Escherichia coli Acetolactate synthase isozyme 1 small subunit (ilvN) [P0ADF8]

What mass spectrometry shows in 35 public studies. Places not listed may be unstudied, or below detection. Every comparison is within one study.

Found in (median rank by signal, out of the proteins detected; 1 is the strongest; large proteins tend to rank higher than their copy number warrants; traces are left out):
- cultured cells (Escherichia coli with Escherichia virus T7): #920 of 2700 (1 study)
- cultured cells: #850 of 1900 (29 studies, middle half 620 to 1200)
- biofilm: #1000 of 1800 (1 study)

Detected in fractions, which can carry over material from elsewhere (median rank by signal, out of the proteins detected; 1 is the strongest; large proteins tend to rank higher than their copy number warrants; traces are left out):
- cultured cells, insoluble fraction: #310 of 2200 (1 study)
- cultured cells, soluble fraction: #530 of 2100 (1 study)

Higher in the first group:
- editing-deficient IleRS vs wild-type IleRS, both with clpB deletion and valine added, in Escherichia coli K-12 cells: 1.9× (n=4)
- editing-deficient IleRS vs wild-type IleRS, both with clpB deletion and norvaline added, in Escherichia coli K-12 cells: 2.4× (n=4)
- norvaline added vs no addition, editing-deficient IleRS with clpB deletion, in Escherichia coli K-12 cells: quantified only in ed dclpB Nva (n=4)
- valine added vs no addition, editing-deficient IleRS, in Escherichia coli K-12 cells: 1.8× (n=4)
- norvaline added vs no addition, editing-deficient IleRS, in Escherichia coli K-12 cells: 5.2× (n=4)
- aerobic vs anaerobic growth, wild type, in uropathogenic Escherichia coli CFT073 cells grown in MOPS glucose minimal medium: 4.2× (n=3)
- 5x rnpA49 amplification vs rnpA49 parent, both at 30 C, in Escherichia coli K-12 MG1655 cultures: 4.5× (n=2)
- K4M* strain vs K4e parental strain, during mevalonate production, in engineered formatotrophic Escherichia coli K4 strains carrying the mevalonate pathway plasmid: 1.6× (n=4)
- evolved K4Me1 vs K4e parental strain, during mevalonate production, in engineered formatotrophic Escherichia coli K4 strains carrying the mevalonate pathway plasmid: 2.5× (n=4)
- evolved K4Me2 vs K4e parental strain, during mevalonate production, in engineered formatotrophic Escherichia coli K4 strains carrying the mevalonate pathway plasmid: 4.7× (n=4)
- stationary phase (22 h) vs exponential phase (3 h), in Escherichia coli BLR(DE3) cells grown in Luria Bertani broth: 3.5× (n=5)
- Resc4 expression vs natural metC expression, in soluble fraction of E. coli delta metC cells grown in minimal medium to stationary phase: 2.1× (n=3)

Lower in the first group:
- CP4-57 prophage deletion vs wild type, mid-log in LB, in Escherichia coli BW25113 cultures: 2× (n=3)
- ssrA deletion vs wild type, mid-log in LB, in Escherichia coli BW25113 cultures: 2× (n=3)
- combined ettA, uup, yheS and ybiT deletion vs wild type, in Escherichia coli BW25113 total proteome: 1.8× (n=2)
- periplasmic hGH production (Hbp signal peptide) vs empty vector, in Escherichia coli W3110 Δrha cells carrying a rhamnose-inducible expression vector, grown in LB: quantified only in empty vector (n=3)
- periplasmic hGH production (OmpA signal peptide) vs empty vector, in Escherichia coli W3110 Δrha cells carrying a rhamnose-inducible expression vector, grown in LB: quantified only in empty vector (n=3)
- periplasmic hGH production (PhoA signal peptide) vs empty vector, in Escherichia coli W3110 Δrha cells carrying a rhamnose-inducible expression vector, grown in LB: quantified only in empty vector (n=3)
- fur deletion vs wild type, anaerobic growth, in uropathogenic Escherichia coli CFT073 cells grown in MOPS glucose minimal medium: 2.6× (n=3)
- fur deletion vs wild type, anaerobic growth, in Escherichia coli K-12 MG1655 cells grown in MOPS glucose minimal medium: 1.6× (n=3)
- nitroxoline-resistant mutant M1 vs wild type, in Escherichia coli ATCC 25922 grown to early stationary phase in Mueller-Hinton broth: 2.5× (n=4)
- mnmA deletion vs wild type, in Escherichia coli BW25113 cells grown anaerobically in LB with nitrate: 4.3× (n=3)
- glucose plus casamino acids vs glucose only, wild type, in Escherichia coli BW25113 cells grown in M9 minimal medium: 5.3× (n=3)
- glucose plus casamino acids vs glucose only, argR deletion, in Escherichia coli BW25113 cells grown in M9 minimal medium: 6× (n=3)
- glucose plus casamino acids vs glucose only, strain LY177, in Escherichia coli cells grown in M9 minimal medium: 5.9× (n=3)